## Mus musculus Cad (Multifunctional protein CAD) (entries 1 to 240 of 481)

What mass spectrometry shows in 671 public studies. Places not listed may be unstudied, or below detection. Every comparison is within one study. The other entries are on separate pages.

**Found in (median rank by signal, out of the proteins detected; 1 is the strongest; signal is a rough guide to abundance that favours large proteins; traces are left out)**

B16-F10 cells: rank 41 of 7400 (1 study)
MH22a cells: rank 38 of 6300 (1 study)
activated CD4+ T cells: rank 51 of 4600 (2 studies, 48 to 54)
N9 microglia: rank 68 of 6300 (1 study)
reticulocytes: rank 41 of 2000 (1 study)
spermatogonia: rank 73 of 5900 (2 studies, 62 to 84)
spermatocytes: rank 86 of 7000 (1 study)
embryo head: rank 95 of 7400 (1 study)
LLC cells: rank 82 of 5500 (1 study)
retinal progenitor cells: rank 84 of 4700 (1 study)
blood progenitor cells: rank 110 of 8300 (1 study)
Ba/F3 cells: rank 87 of 4900 (3 studies, 87 to 160)
Th2 cells: rank 100 of 7200 (2 studies, 100 to 110)
lymph node T cells: rank 100 of 7000 (1 study)
ML-1 cells: rank 110 of 7000 (1 study)
muscle satellite cells: rank 71 of 2700 (1 study)
LM3 cells: rank 120 of 5800 (1 study)
B16 cells: rank 120 of 5600 (1 study)
neocortex: rank 120 of 5100 (1 study)
somites: rank 140 of 7500 (1 study)
NSC-34 cells: rank 130 of 6300 (1 study)
cancer-associated fibroblasts: rank 130 of 5500 (1 study)
Hoxb8-FL cells: rank 92 of 2600 (1 study)
cytotoxic T cells: rank 150 of 6600 (5 studies, 120 to 150)
head: rank 140 of 5800 (1 study)
activated B cells: rank 170 of 7800 (2 studies, 160 to 180)
anterior presomitic mesoderm: rank 180 of 7500 (1 study)
gastruloids: rank 150 of 5000 (1 study)
posterior presomitic mesoderm: rank 210 of 7400 (1 study)
T-cell blasts: rank 160 of 4100 (1 study)
Th17 cells: rank 170 of 4600 (2 studies, 160 to 170)
cortical astrocytes: rank 210 of 6500 (1 study)
preCFU-E bone marrow progenitors: rank 170 of 4400 (1 study)
AML cells: rank 200 of 5600 (1 study)
fibroblasts: rank 220 of 6400 (2 studies, 200 to 230)
spinal cord neural stem cells: rank 210 of 5400 (1 study)
iKras PDAC cells: rank 230 of 5100 (1 study)
bone marrow pro/pre-B cells: rank 210 of 4200 (1 study)
Pfa1 cells: rank 220 of 4100 (1 study)
CLU177 cells: rank 220 of 4100 (1 study)
KPK cells: rank 210 of 3700 (1 study)
preMegE bone marrow progenitors: rank 230 of 4200 (1 study)
lineage-negative bone marrow cells: rank 230 of 4000 (1 study)
MPC3 cells: rank 190 of 2500 (1 study)
KP-1 cells: rank 250 of 3600 (1 study)
activated splenocytes: rank 290 of 5000 (1 study)
kidney medullary cells: rank 280 of 4200 (1 study)
lung tumor-derived cells: rank 180 of 1800 (1 study)
tail tendon: rank 210 of 2300 (1 study)
CGR8 cells: rank 350 of 6000 (1 study)
J774A.1 cells (Mus musculus with Mycobacterium smegmatis): rank 96 of 430 (1 study)
NCU10K cells: rank 280 of 3600 (1 study)
embryonic stem cells: rank 330 of 4900 (26 studies, middle half 190 to 540)
bEnd.3 cells: rank 350 of 5300 (2 studies, 340 to 350)
NIH-3T3 cells: rank 340 of 4900 (7 studies, 180 to 560)
LSK hematopoietic stem and progenitor cells: rank 190 of 1500 (1 study)
skin fibroblasts: rank 370 of 5400 (1 study)
RAW264.7 cells: rank 370 of 4900 (5 studies, 320 to 1800)
neural progenitor cells: rank 260 of 2400 (3 studies, 250 to 460)
pancreatic epithelial cells: rank 400 of 5400 (1 study)
neuroblastoma tumor: rank 520 of 8200 (2 studies, 360 to 680)
pancreatic islets: rank 430 of 5500 (7 studies, 250 to 1100)
mIMCD-3 cells: rank 410 of 5100 (2 studies, 240 to 580)
intestinal crypt (Paneth cell-enriched): rank 180 of 1000 (1 study)
blood basophils: rank 360 of 3700 (1 study)
neural stem cells: rank 350 of 3600 (4 studies, 240 to 590)
lung fibroblasts: rank 510 of 7100 (1 study)
spleen B cells: rank 470 of 5900 (2 studies, 440 to 500)
CD8+ T cells: rank 490 of 6500 (15 studies, middle half 240 to 600)
MutuDC cells: rank 490 of 6400 (1 study)
colon (Mus musculus with Citrobacter rodentium): rank 430 of 4700 (1 study)
E0771 cells: rank 500 of 6000 (1 study)
spleen T cells: rank 380 of 3300 (1 study)
Hoxb8 progenitor cells: rank 450 of 4800 (1 study)
bone marrow monocytes: rank 420 of 4100 (1 study)
spinal cord stem cell cultures: rank 460 of 4900 (1 study)
CD4+ T cells: rank 540 of 6600 (8 studies, middle half 430 to 890)
fetal liver HSPCs: rank 420 of 3800 (1 study)
naive CD8+ T cells: rank 470 of 4700 (2 studies, 420 to 510)
primary myoblasts: rank 480 of 5000 (2 studies, 440 to 520)
preosteoclasts: rank 520 of 5600 (1 study)
lung adenocarcinoma cells: rank 510 of 5500 (1 study)
BMA3.1A7 cells: rank 520 of 5500 (1 study)
intestinal organoids: rank 490 of 4600 (3 studies, 350 to 650)
pericytes: rank 520 of 5000 (1 study)
C2C12 cells: rank 570 of 6100 (2 studies, 420 to 710)
distal colon: rank 570 of 6000 (1 study)
induced regulatory T cells: rank 460 of 3800 (1 study)
MEF cells: rank 540 of 5100 (1 study)
pluripotent stem cells: rank 630 of 7000 (1 study)
AML12 cells: rank 480 of 4100 (3 studies, 450 to 820)
IMG microglial cells: rank 700 of 7700 (2 studies, 630 to 760)
embryonic fibroblasts: rank 550 of 4800 (26 studies, middle half 310 to 760)
thymus: rank 710 of 7800 (3 studies, 230 to 750)
PMJ2-R cells: rank 160 of 370 (1 study)
naive CD4+ T cells: rank 480 of 3500 (4 studies, 230 to 780)
spleen: rank 660 of 6300 (12 studies, middle half 370 to 1200)
sublingual gland: rank 520 of 3900 (1 study)
leukemia stem cells: rank 660 of 6100 (2 studies, 450 to 870)
testis: rank 630 of 5500 (8 studies, middle half 420 to 1100)
immortalized macrophages: rank 500 of 3400 (2 studies, 210 to 790)
γδT17 cells: rank 670 of 6100 (1 study)
T cells: rank 620 of 5100 (4 studies, 160 to 820)
B cells: rank 680 of 6000 (3 studies, 82 to 1800)
ileum: rank 690 of 6100 (1 study)
alveolar macrophages: rank 570 of 4000 (1 study)
natural killer cells: rank 610 of 4600 (1 study)
BV-2 cells: rank 710 of 6000 (5 studies, 440 to 1200)
proximal colon: rank 710 of 5900 (1 study)
activated T cells: rank 440 of 2300 (1 study)
morula: rank 460 of 2400 (4 studies, 350 to 1500)
pancreas: rank 800 of 7000 (3 studies, 18 to 1200)
MIN6 cells: rank 720 of 5600 (2 studies, 130 to 1300)
lens: rank 540 of 3100 (2 studies, 470 to 600)
bone marrow: rank 650 of 4400 (4 studies, 330 to 1200)
blastocyst: rank 640 of 4200 (5 studies, 490 to 1600)
lung tumor: rank 750 of 5500 (1 study)
hematopoietic stem cells: rank 710 of 4900 (2 studies, 680 to 740)
bone marrow inflammatory monocytes: rank 830 of 6700 (1 study)
Pfa1 embryonic fibroblasts: rank 440 of 1900 (1 study)
hematopoietic progenitor cells: rank 830 of 6600 (1 study)
embryonic cerebral cortex: rank 810 of 6200 (2 studies, 550 to 1100)
hepatocellular carcinoma tumor: rank 340 of 1100 (1 study)
cortical cultures (Mus musculus with Human alphaherpesvirus 1): rank 660 of 4100 (1 study)
RAW264.7 cells (Mus musculus with Streptococcus suis): rank 550 of 2800 (1 study)
osteoclasts: rank 620 of 3400 (1 study)
ovary: rank 880 of 6900 (2 studies, 760 to 1000)
cardiac outflow tract: rank 850 of 6200 (1 study)
J774A.1 cells: rank 620 of 3200 (2 studies, 100 to 1100)
back skin: rank 690 of 3600 (1 study)
embryo: rank 850 of 5400 (2 studies, 120 to 1600)
stomach: rank 1000 of 7700 (3 studies, 950 to 2200)
gastric epithelial cells: rank 770 of 4400 (1 study)
Hoxb8-derived neutrophils: rank 740 of 3900 (1 study)
tenocytes: rank 940 of 6200 (1 study)
cortical cultures: rank 780 of 4200 (1 study)
immortalized bone marrow-derived macrophages: rank 800 of 4400 (5 studies, 150 to 1700)
Neuro-2a cells: rank 880 of 5200 (4 studies, 540 to 1000)
TtT/GF cells: rank 550 of 2000 (1 study)
C2C12 myoblasts: rank 520 of 1700 (1 study)
CT26 cells: rank 580 of 2100 (1 study)
bone marrow neutrophils: rank 770 of 3700 (4 studies, 420 to 1300)
muscle stem cells: rank 970 of 5900 (2 studies, 270 to 1700)
sperm: rank 870 of 4600 (2 studies, 670 to 1100)
small cell lung cancer cells: rank 980 of 5700 (1 study)
blood myeloid cells: rank 1000 of 6000 (1 study)
forebrain: rank 1100 of 7600 (1 study)
Y1 cells: rank 770 of 3400 (1 study)
pancreatic cancer cells: rank 1100 of 7100 (1 study)
submandibular gland: rank 830 of 3900 (1 study)
8-cell embryo: rank 660 of 2400 (3 studies, 560 to 830)
round spermatids: rank 1100 of 6100 (2 studies, 550 to 1600)
forepaw: rank 800 of 3500 (1 study)
hepatocytes: rank 970 of 4900 (4 studies, 110 to 3300)
cortical neurons: rank 1100 of 5800 (6 studies, 520 to 1800)
thalamus: rank 1400 of 8800 (1 study)
primary neurons: rank 1400 of 9200 (1 study)
mini-oocytes: rank 1200 of 6000 (1 study)
cortical projection neurons: rank 580 of 1400 (1 study)
spinal cord macrophages: rank 1400 of 8400 (1 study)
nucleus pulposus: rank 1000 of 4300 (1 study)
hepatoma cells: rank 1400 of 8600 (1 study)
pre-B cells: rank 840 of 3000 (2 studies, 280 to 1400)
Paneth cells: rank 1100 of 4600 (1 study)
Paneth cells (Mus musculus with Salmonella enterica): rank 1100 of 4600 (1 study)
intestinal crypts: rank 980 of 3800 (2 studies, 500 to 1500)
RIL-175 cells: rank 700 of 1900 (1 study)
forearm bone: rank 1300 of 6400 (1 study)
large intestine: rank 1400 of 7300 (1 study)
reprogrammed hepatocytes: rank 1000 of 3800 (1 study)
lung neutrophils: rank 1000 of 4000 (2 studies, 710 to 1400)
calvaria: rank 1100 of 4600 (1 study)
calvarial osteoblasts: rank 1200 of 4800 (1 study)
femur: rank 1300 of 6200 (1 study)
cardiac endothelial cells: rank 800 of 2100 (1 study)
pelvis: rank 1400 of 6100 (1 study)
synovial fluid: rank 790 of 2000 (1 study)
3T3-L1 adipocytes: rank 970 of 3000 (1 study)
podocytes: rank 1300 of 5500 (2 studies, 380 to 2300)
heart left ventricle: rank 1300 of 5000 (3 studies, 1200 to 2800)
mammary tumor cells: rank 960 of 2700 (1 study)
liver sinusoidal endothelial cells: rank 1500 of 6500 (1 study)
glomeruli: rank 1800 of 9700 (1 study)
splenic CD4+ T cells: rank 780 of 1700 (1 study)
colon epithelium (Mus musculus with Citrobacter rodentium): rank 1500 of 6300 (1 study)
skin: rank 990 of 2700 (3 studies, 510 to 1500)
dorsal root ganglion: rank 1700 of 7900 (3 studies, 460 to 2600)
paw skin: rank 1600 of 6900 (2 studies, 1600 to 1700)
thoracic aorta: rank 1700 of 7900 (1 study)
bone marrow-derived macrophages: rank 1500 of 5600 (10 studies, middle half 570 to 1900)
peritoneal exudate cells: rank 1400 of 4700 (1 study)
Hepa 1-6 cells: rank 1800 of 7800 (1 study)
aortic root: rank 1000 of 2400 (1 study)
lung: rank 1600 of 6000 (16 studies, middle half 1200 to 2000)
neural retina: rank 1600 of 6200 (2 studies, 1500 to 1700)
pancreatic cancer organoids: rank 1500 of 5100 (1 study)
GT1-7 cells: rank 1300 of 3700 (1 study)
small intestine: rank 1700 of 6000 (2 studies, 1400 to 1900)
colon crypt stem cells: rank 860 of 1600 (1 study)
peritoneal mast cells: rank 1500 of 4700 (1 study)
lens fiber cells: rank 1000 of 2300 (1 study)
lymph node fibroblastic reticular cells: rank 1100 of 2800 (1 study)
bone marrow-derived dendritic cells: rank 1200 of 2900 (2 studies, 890 to 1400)
astrocytes: rank 1800 of 6800 (2 studies, 840 to 2700)
oocytes: rank 1300 of 3900 (3 studies, 500 to 2500)
jejunum: rank 1600 of 5400 (3 studies, 1400 to 2500)
EpH4 cells: rank 950 of 1800 (1 study)
blood plasma: rank 930 of 1700 (2 studies, 690 to 1200)
diaphragm: rank 1800 of 6100 (1 study)
back skin dermis: rank 990 of 1900 (1 study)
colon absorptive progenitor cells: rank 940 of 1600 (1 study)
marginal zone B cells: rank 1600 of 4900 (1 study)
splenic marginal zone B cells: rank 1600 of 4900 (1 study)
inhibitory forebrain neurons: rank 1400 of 3800 (1 study)
colon: rank 1400 of 3700 (10 studies, middle half 1200 to 1600)
aortic arch: rank 970 of 1700 (1 study)
gonadal adipose tissue: rank 1900 of 6400 (1 study)
alveolar type 2 cells: rank 1500 of 3700 (1 study)
bone marrow-derived dendritic cells (Mus musculus with Murine coronavirus): rank 1200 of 2600 (1 study)
epididymal white adipose tissue: rank 1800 of 5500 (4 studies, 1700 to 2700)
liver: rank 1800 of 5200 (66 studies, middle half 1200 to 2400)
granulosa cells: rank 1400 of 3200 (1 study)
intestine: rank 2200 of 7600 (3 studies, 1000 to 3000)
ear dermis: rank 1100 of 2000 (1 study)
colon epithelial cells: rank 1700 of 4700 (5 studies, 160 to 2300)
small intestine epithelium: rank 1700 of 4200 (2 studies, 970 to 2300)
late 2-cell embryo: rank 1800 of 5200 (2 studies, 1800 to 1900)
subcutaneous white adipose tissue: rank 2000 of 6100 (3 studies, 1900 to 2100)
colon enterocytes: rank 1000 of 1500 (1 study)
olfactory bulb: rank 1600 of 3600 (3 studies, 1500 to 2700)
prefrontal cortex: rank 2000 of 5600 (4 studies, 1800 to 3200)
cortico-hippocampal neurons: rank 1600 of 3800 (1 study)
mast cells: rank 2200 of 6600 (1 study)
brain: rank 2100 of 5800 (33 studies, middle half 1500 to 2700)
saliva: rank 1400 of 2700 (1 study)
brainstem: rank 1900 of 5000 (2 studies, 1700 to 2200)
microglia: rank 2100 of 5600 (8 studies, middle half 1600 to 2600)
sciatic nerve: rank 2100 of 5500 (6 studies, 420 to 3100)
cortical thymic epithelial cells: rank 1600 of 2900 (1 study)
heart: rank 1900 of 4500 (12 studies, middle half 1400 to 2400)